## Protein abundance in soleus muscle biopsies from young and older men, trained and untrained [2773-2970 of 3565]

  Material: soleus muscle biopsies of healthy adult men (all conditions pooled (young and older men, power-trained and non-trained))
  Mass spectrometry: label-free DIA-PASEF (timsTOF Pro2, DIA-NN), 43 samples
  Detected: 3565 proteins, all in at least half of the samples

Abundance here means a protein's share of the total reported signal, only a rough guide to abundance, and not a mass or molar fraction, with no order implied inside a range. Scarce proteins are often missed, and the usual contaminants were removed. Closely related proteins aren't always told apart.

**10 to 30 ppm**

| gene | protein id |
| --- | --- |
| ABCB8 | Q9NUT2 |
| ABCC9 | O60706 |
| ACHE | P22303 |
| ACOX2 | Q99424 |
| ACSS3 | Q9H6R3 |
| AEBP1 | Q8IUX7 |
| AGPAT1 | Q99943 |
| AKAP7 | Q9P0M2 |
| ALDH16A1 | Q8IZ83 |
| ALG11 | Q2TAA5 |
| AMACR | Q9UHK6 |
| ANKMY2 | Q8IV38 |
| ANKRD35 | Q8N283 |
| ANO6 | Q4KMQ2 |
| ANOS1 | P23352 |
| ARHGAP18 | Q8N392 |
| ARVCF | O00192 |
| ASB8 | Q9H765 |
| ATL3 | Q6DD88 |
| ATP8A1 | Q9Y2Q0 |
| BAG1 | Q99933 |
| BDH2 | Q9BUT1 |
| BNIP1 | Q12981 |
| BPNT2 | Q9NX62 |
| C1QC | P02747 |
| C7 | P10643 |
| CCDC22 | O60826 |
| CCDC93 | Q567U6 |
| CCNY | Q8ND76 |
| CD81 | P60033 |
| CDC123 | O75794 |
| CDK16 | Q00536 |
| CDS2 | O95674 |
| CENPV | Q7Z7K6 |
| CIAO1 | O76071 |
| CIAO2A | Q9H5X1 |
| CNPY2 | Q9Y2B0 |
| COA7 | Q96BR5 |
| COPS7B | Q9H9Q2 |
| COPS8 | Q99627 |
| COPZ1 | P61923 |
| COX15 | Q7KZN9 |
| CRBN | Q96SW2 |
| CTNNBL1 | Q8WYA6 |
| CTPS2 | Q9NRF8 |
| DCTN6 | O00399 |
| DDX28 | Q9NUL7 |
| DDX46 | Q7L014 |
| DFFA | O00273 |
| DGKZ | Q13574 |
| DIAPH2 | O60879 |
| DKC1 | O60832 |
| DMPK | Q09013 |
| DNAAF5 | Q86Y56 |
| DNAJC9 | Q8WXX5 |
| DUSP13B | Q9UII6 |
| ECSIT | Q9BQ95 |
| EIF2B2 | P49770 |
| EIF2D | P41214 |
| EIPR1 | Q53HC9 |
| ENG | P17813 |
| EOGT | Q5NDL2 |
| EPB41L3 | Q9Y2J2 |
| ERMP1 | Q7Z2K6 |
| EXOC5 | O00471 |
| FAM136A | Q96C01 |
| FARS2 | O95363 |
| FDFT1 | P37268 |
| FEN1 | P39748 |
| FOXRED1 | Q96CU9 |
| FTO | Q9C0B1 |
| GALT | P07902 |
| GDA | Q9Y2T3 |
| GEMIN5 | Q8TEQ6 |
| GFUS | Q13630 |
| GGPS1 | O95749 |
| GIPC1 | O14908 |
| GLS | O94925 |
| GLYR1 | Q49A26 |
| GPC4 | O75487 |
| GTPBP10 | A4D1E9 |
| GTPBP6 | O43824 |
| HCFC1 | P51610 |
| HDAC6 | Q9UBN7 |
| HEXD | Q8WVB3 |
| HLCS | P50747 |
| HM13 | Q8TCT9 |
| HMGN4 | O00479 |
| INPPL1 | O15357 |
| IRGQ | Q8WZA9 |
| ISCA1 | Q9BUE6 |
| ITGAV | P06756 |
| KIF1B | O60333 |
| KLHL21 | Q9UJP4 |
| LIAS | O43766 |
| LMAN2L | Q9H0V9 |
| LPIN1 | Q14693 |
| LSM14B | Q9BX40 |
| LSM3 | P62310 |
| LSM6 | P62312 |
| LZIC | Q8WZA0 |
| MARS2 | Q96GW9 |
| MEF2D | Q14814 |
| MIA2 | Q96PC5 |
| MPRIP | Q6WCQ1 |
| MRC1 | P22897 |
| MRPL12 | P52815 |
| MRPL20 | Q9BYC9 |
| MRPL40 | Q9NQ50 |
| MRPS24 | Q96EL2 |
| MTR | Q99707 |
| MYOF | Q9NZM1 |
| NAGA | P17050 |
| NEDD4 | P46934 |
| NOLC1 | Q14978 |
| NSUN4 | Q96CB9 |
| NUDCD1 | Q96RS6 |
| NUDT21 | O43809 |
| NUMB | P49757 |
| NUP107 | P57740 |
| NUP155 | O75694 |
| NUP54 | Q7Z3B4 |
| OGFR | Q9NZT2 |
| OGT | O15294 |
| OSBPL11 | Q9BXB4 |
| OXR1 | Q8N573 |
| PCNT | O95613 |
| PDK4 | Q16654 |
| PGLYRP2 | Q96PD5 |
| PLEKHA1 | Q9HB21 |
| PM20D2 | Q8IYS1 |
| PNPLA2 | Q96AD5 |
| POSTN | Q15063 |
| PPP1R12C | Q9BZL4 |
| PPP6C | O00743 |
| PRMT7 | Q9NVM4 |
| PROS1 | P07225 |
| PRPF8 | Q6P2Q9 |
| PRPSAP1 | Q14558 |
| PSMB8 | P28062 |
| PSMG3 | Q9BT73 |
| PTK2 | Q05397 |
| PTP4A3 | O75365 |
| RAB35 | Q15286 |
| RAE1 | P78406 |
| RANBP2 | P49792 |
| RANBP6 | O60518 |
| RBM12 | Q9NTZ6 |
| RBM14 | Q96PK6 |
| RER1 | O15258 |
| RETSAT | Q6NUM9 |
| RMDN2 | Q96LZ7 |
| SCAMP3 | O14828 |
| SCFD2 | Q8WU76 |
| SCN4A | P35499 |
| SEC63 | Q9UGP8 |
| SEMA3C | Q99985 |
| SF1 | Q15637 |
| SGSH | P51688 |
| SLC30A9 | Q6PML9 |
| SMARCC2 | Q8TAQ2 |
| SNW1 | Q13573 |
| STAB1 | Q9NY15 |
| STAM | Q92783 |
| STAT5B | P51692 |
| STAU1 | O95793 |
| STAU2 | Q9NUL3 |
| STK24 | Q9Y6E0 |
| STRN | O43815 |
| STX12 | Q86Y82 |
| STX8 | Q9UNK0 |
| STXBP1 | P61764 |
| STYXL2 | Q5VZP5 |
| SUGCT | Q9HAC7 |
| TCEA1 | P23193 |
| THUMPD1 | Q9NXG2 |
| TIAL1 | Q01085 |
| TMEM223 | A0PJW6 |
| TMEM33 | P57088 |
| TMEM97 | Q5BJF2 |
| TNS2 | Q63HR2 |
| TRIR | Q9BQ61 |
| TUBG1 | P23258 |
| TXNL4A | P83876 |
| UBE4A | Q14139 |
| UBXN4 | Q92575 |
| UNG | P13051 |
| USE1 | Q9NZ43 |
| USP2 | O75604 |
| VLDLR | P98155 |
| VPS13A | Q96RL7 |
| VPS33A | Q96AX1 |
| VPS35L | Q7Z3J2 |
| WBP11 | Q9Y2W2 |
| WDFY1 | Q8IWB7 |
| WNK1 | Q9H4A3 |
| ZC3H15 | Q8WU90 |
| ZW10 | O43264 |